**BT_0531 (Anthranilate synthase component II), Bacteroides thetaiotaomicron [Q8AAD4]**

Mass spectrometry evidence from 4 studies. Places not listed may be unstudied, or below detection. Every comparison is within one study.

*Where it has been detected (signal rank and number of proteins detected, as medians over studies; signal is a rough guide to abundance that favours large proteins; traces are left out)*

• cultured cells	rank 910 of 1900 (3 studies, 810 to 1200)
• cultured cells (Bacteroides thetaiotaomicron with Agathobacter rectalis)	rank 1100 of 2000 (1 study)

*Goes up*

• BT1221 (G6PDH) deletion vs wild type, in whole cells of Bacteroides thetaiotaomicron VPI-5482: 1.8-fold (n=6)

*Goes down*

• rokA deletion in ppGpp0 background vs ppGpp0 alone, in whole cells of Bacteroides thetaiotaomicron VPI-5482: quantified only in ppGpp0 (n=6)